Title: Rattus norvegicus Dynll2 – Dynein light chain 2, cytoplasmic

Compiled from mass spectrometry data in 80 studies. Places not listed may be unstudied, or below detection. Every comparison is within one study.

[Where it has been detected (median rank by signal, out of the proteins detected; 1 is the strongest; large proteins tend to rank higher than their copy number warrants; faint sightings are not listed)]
cerebral cortex: no. 86 of 3900 (1 study)
medial prefrontal cortex: no. 170 of 4500 (1 study)
neocortex: no. 230 of 3300 (1 study)
spinal dorsal horn: no. 180 of 1700 (1 study)
spinal cord: no. 380 of 5500 (4 studies, 150 to 520)
kidney tubules: no. 470 of 5900 (1 study)
nucleus accumbens: no. 500 of 5900 (2 studies, 160 to 840)
PC12 cells: no. 450 of 3700 (2 studies, 240 to 670)
glomerulus: no. 620 of 6200 (1 study)
hippocampus: no. 480 of 3600 (10 studies, middle half 160 to 760)
INS-1E cells: no. 810 of 10000 (1 study)
frontal cortex: no. 620 of 5800 (2 studies, 520 to 710)
oligodendrocyte precursor cells: no. 480 of 3400 (1 study)
skin: no. 230 of 780 (1 study)
heart ventricle: no. 390 of 2100 (1 study)
retina: no. 230 of 690 (1 study)
ependymal cells: no. 330 of 1100 (1 study)
cultured neuronal cells: no. 820 of 6300 (1 study)
medial amygdala: no. 710 of 4500 (1 study)
colon: no. 490 of 1800 (1 study)
testis: no. 630 of 3000 (4 studies, 330 to 1900)
cortical neurons: no. 840 of 4700 (1 study)
primary hepatocytes: no. 600 of 2200 (1 study)
visual cortex: no. 630 of 1900 (1 study)
brain: no. 780 of 2800 (5 studies, 460 to 1500)
lung: no. 1300 of 7600 (2 studies, 1100 to 1500)
lateral septum: no. 930 of 3800 (1 study)
muscle: no. 580 of 1400 (1 study)
heart: no. 860 of 3100 (10 studies, middle half 710 to 1300)
neurointermediate lobe of pituitary: no. 1400 of 7400 (2 studies, 930 to 1800)
heart left ventricle: no. 930 of 3300 (5 studies, 340 to 1800)
kidney: no. 1200 of 3900 (4 studies, 930 to 3300)
skeletal muscle: no. 1200 of 3400 (1 study)
cochlea: no. 920 of 2000 (1 study)
ovary: no. 1200 of 2400 (1 study)
liver: no. 1500 of 3400 (5 studies, 1100 to 1600)
INS-1 cells: no. 1800 of 4600 (1 study)
right ventricle: no. 2000 of 5300 (1 study)
spermatids: no. 2100 of 4200 (1 study)
cardiomyocytes: no. 2400 of 4700 (2 studies, 1600 to 3100)
left ventricle: no. 2600 of 5400 (1 study)
right atrium: no. 2900 of 5700 (1 study)
left atrium: no. 2900 of 5600 (1 study)
spermatocytes: no. 2600 of 4300 (1 study)
bone marrow mesenchymal stromal cells: no. 3600 of 7300 (1 study)

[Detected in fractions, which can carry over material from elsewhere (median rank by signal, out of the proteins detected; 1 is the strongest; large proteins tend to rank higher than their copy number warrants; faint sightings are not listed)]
brain, synaptic vesicles: no. 260 of 3200 (1 study)
prefrontal cortex, non-synaptic mitochondria: no. 160 of 960 (1 study)
INS-1E cells, nucleus: no. 570 of 9300 (1 study)
spermatids, manchette: no. 290 of 1700 (1 study)
frontal cortex, synaptosomes: no. 740 of 6700 (1 study)
striatum, membranes: no. 460 of 2400 (1 study)
INS-1E cells, cytoplasm: no. 980 of 6800 (1 study)
liver, microsomes: no. 900 of 5400 (1 study)
INS-1E cells, membranes: no. 1300 of 9300 (1 study)
hippocampus, synaptoneurosomes: no. 830 of 3800 (1 study)

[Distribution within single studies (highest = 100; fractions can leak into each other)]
testis 100, kidney 41, lung 27, skeletal muscle 23
fractions of INS-1E cells: nucleus 100, whole 38, cytoplasm 37, membranes 19

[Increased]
membrane-enriched fraction of rat L6 myoblast cell line differentiated into myotubes | 7-day myotubes vs undifferentiated myoblasts | 1.9-fold (n=3)
primary oligodendrocyte precursor cells from neonatal rat cortex, differentiated in culture | 6 days of differentiation vs undifferentiated | 2.1-fold (n=2)

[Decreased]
right cerebral cortex of adult rats | MCAO with 14 days reperfusion vs sham | 2.2-fold (n=4)
neonatal rat ventricular myocytes in culture | Tbx18 transduction vs GFP transduction | 1.6-fold (n=5)

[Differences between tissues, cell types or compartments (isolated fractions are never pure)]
Rattus norvegicus brain | synaptic vesicle fraction vs synaptosome fraction | 9.6-fold lower (n=3)
Rattus norvegicus | brain vs liver | 3.2-fold higher (n=3)
femoral bone tissue of rats | defect callus with scaffold vs contralateral bone, diabetic rats, 21 days | 1.7-fold higher (n=4)
Rattus norvegicus INS-1E cells | membrane fraction vs total lysate | 2.2-fold lower (n=3)
Rattus norvegicus INS-1E cells | nucleus vs total lysate | 2.3-fold higher (n=3)
Rattus norvegicus | liver vs brain | 5.2-fold lower (n=8, technical repeats)
Rattus norvegicus | lung vs kidney | 1.6-fold lower (n=4)
Rattus norvegicus | skeletal muscle vs liver, both fresh frozen | 2.2-fold higher (n=4)
heart tissue of rats | right atrium vs right ventricle | 2.3-fold lower (n=3)
Rattus norvegicus | leg muscle vs kidney | 1.5-fold lower (n=4)
Rattus norvegicus | testis vs liver, both fresh frozen | 2.6-fold higher (n=4)
Rattus norvegicus | testis vs kidney | 2.5-fold higher (n=4)